Title: UROC1, Urocanate hydratase in Homo sapiens

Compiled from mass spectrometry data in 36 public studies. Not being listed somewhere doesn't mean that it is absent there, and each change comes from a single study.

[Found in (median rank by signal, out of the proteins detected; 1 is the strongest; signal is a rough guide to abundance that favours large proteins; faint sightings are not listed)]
• hepatocytes: no. 260 of 3500 (7 studies, 210 to 690)
• liver: no. 500 of 4700 (19 studies, middle half 390 to 640)
• primary hepatocytes: no. 640 of 4900 (3 studies, 460 to 760)
• bile: no. 480 of 2000 (2 studies, 470 to 490)
• metastatic pancreatic ductal adenocarcinoma tumor: no. 1400 of 7000 (1 study)
• hepatocyte spheroids: no. 1000 of 3200 (3 studies, 450 to 1500)
• liver microtissues: no. 890 of 1300 (1 study)
• liver spheroids: no. 2000 of 5900 (1 study)
• liver metastasis: no. 4700 of 7000 (1 study)

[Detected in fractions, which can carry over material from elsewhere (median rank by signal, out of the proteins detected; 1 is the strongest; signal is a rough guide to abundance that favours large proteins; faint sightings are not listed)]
• liver, RIPA-soluble fraction: no. 560 of 2200 (1 study)
• liver, low-speed pellet: no. 790 of 3600 (1 study)
• liver, microsomes: no. 860 of 3800 (1 study)

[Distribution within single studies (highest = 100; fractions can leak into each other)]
• hepatocytes 100, Kupffer cells 1

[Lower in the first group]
• two weeks vs one week in culture, untreated [3D spheroids of primary human hepatocytes]: 2-fold (n=3)
• serum-free substitute vs fetal bovine serum at seeding, 1 week culture [3D spheroids of primary human hepatocytes]: 1.7-fold (n=4)
• hepatocellular carcinoma tumor vs adjacent non-tumor tissue [liver tissue from patients with hepatocellular carcinoma]: 19-fold (n=124)
• hepatocellular carcinoma tumor vs matched adjacent non-tumor tissue [liver tissue of hepatocellular carcinoma patients]: 9.7-fold (n=8)
• lymphocyte-rich hepatocellular carcinoma vs adjacent normal tissue [formalin-fixed paraffin-embedded liver tissue from patients with hepatocellular carcinoma]: 4.1-fold (n=13)
• hepatocellular carcinoma tumor vs adjacent non-tumorous liver [immune cell-depleted cell pellets (tumor, hepatocyte and stromal cells) from liver tissue of patients with hepatocellular carcinoma]: 57-fold (n=29)
• severe alcohol-related hepatitis vs healthy liver [RIPA-soluble protein fraction of human liver tissue]: 7.5-fold (n=11)
• alcohol-related cirrhosis vs healthy liver [RIPA-soluble protein fraction of human liver tissue]: 2-fold (n=11)
• severe alcohol-related hepatitis vs alcohol-related cirrhosis [RIPA-soluble protein fraction of human liver tissue]: 3.7-fold (n=12)

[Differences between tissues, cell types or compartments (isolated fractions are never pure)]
• hepatic stellate cells vs hepatocytes [Homo sapiens]: quantified only in Hepatocytes (n=3)
• liver sinusoidal endothelial cells vs hepatocytes [Homo sapiens]: quantified only in Hepatocytes (n=3)